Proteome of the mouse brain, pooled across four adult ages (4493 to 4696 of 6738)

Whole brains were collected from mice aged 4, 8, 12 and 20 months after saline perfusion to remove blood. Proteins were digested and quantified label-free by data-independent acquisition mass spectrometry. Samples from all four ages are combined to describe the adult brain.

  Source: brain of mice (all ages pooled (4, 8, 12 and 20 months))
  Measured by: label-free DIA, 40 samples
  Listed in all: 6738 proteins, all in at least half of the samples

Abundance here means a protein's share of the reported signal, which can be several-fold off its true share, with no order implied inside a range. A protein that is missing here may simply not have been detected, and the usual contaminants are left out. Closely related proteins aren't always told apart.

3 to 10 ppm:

  1700025G04Rik
  Abcd2
  Acot1
  Acvr1b
  Adcy3
  Adgrb2
  Adgrl2
  Adora1
  Agps
  Akt2
  Aktip
  Amacr
  Amfr
  Angel2
  Ankrd34b
  Arhgap25
  Armcx3
  Arvcf
  Asic2
  Asph
  Astn2
  Atpaf2
  Bace1
  Bcl2l2
  Bcl7a
  Bmerb1
  Bnip1
  C9orf72
  Ca10
  Cartpt
  Cav2
  Ccdc124
  Ccdc50
  Ccdc90b
  Cd2ap
  Chn2
  Ciao1
  Clec16a
  Clvs2
  Cnn1
  Cnot10
  Cnot9
  Cptp
  Creb1
  Csnk1g1
  Ctnna3
  Cwf19l1
  Dcun1d5
  Ddx50
  Dennd11
  Dennd5b
  Diaph2
  Dut
  Ecsit
  Egln1
  Elac1
  Elapor2
  Enpep
  Entpd3
  Eppk1
  Evi5l
  F11r
  Fam151b
  Fam234a
  Fkbp5
  Flii
  Fyttd1
  Gab1
  Gabra4
  Galc
  Gale
  Gba1
  Gjb6
  Glcci1
  Glmn
  Gpld1
  Grid1
  Gspt2
  Gstm2
  Guf1
  Hars2
  Hax1
  Hbs1l
  Heatr5b
  Hebp2
  Hemk2
  Herc1
  Hikeshi
  Hmgcs2
  Hmgn5
  Hs1bp3
  Il1rap
  Il1rapl1
  Iqgap2
  Islr2
  Jcad
  Kidins220
  Larp4b
  Lipa
  Lrba
  Lrrc4c
  Lrrc75a
  Lrrc8c
  Lrrfip2
  Lrrtm3
  Ltn1
  Mb21d2
  Mblac1
  Mboat2
  Mrgprf
  Mrpl15
  Mrpl17
  Mrpl2
  Mrpl39
  Mrpl44
  Mrps10
  Mrps14
  Mrps25
  Mta1
  Mtif2
  Myo1c
  Nacc2
  Nek9
  Nf2
  Nfib
  Nkiras1
  Nme7
  Nrp2
  Nudt14
  Nup153
  Nup37
  Odr4
  Osbp2
  Pcna
  Pde4a
  Pde8a
  Peg3
  Pex5
  Pigu
  Pik3r2
  Pja2
  Pla2g15
  Plekha1
  Plxdc1
  Pnpla6
  Poglut1
  Polr2e
  Ppox
  Ppp2r2c
  Prpf38b
  Ptdss2
  R3hdm1
  Rapgef6
  Rbm4b
  Rcan2
  Ric8b
  Rmc1
  Rnf114
  Rnf40
  Rpap3
  Rps6ka3
  Rps6kc1
  S100a11
  Samd8
  Sat2
  Scfd2
  Scrib
  Septin10
  Serhl
  Serpina1a/Serpina1c
  Serpina1e
  Slc11a2
  Slc20a1
  Slc25a19
  Slc25a32
  Slc25a40
  Slc43a2
  Slc5a3
  Slitrk1
  Smg1
  Srek1
  Stambp
  Stard3nl
  Tab1
  Tbl1x
  Tcf25
  Thoc3
  Tmem120a
  Tmem143
  Tmem63c
  Tnfrsf21
  Trip12
  Tspan15
  Ttc9c
  Txndc9
  Ubac1
  Usp19
  Utrn
  Vasp
  Vma22
  Wwc1
  Xpnpep3
  Zfyve27
  Znf385a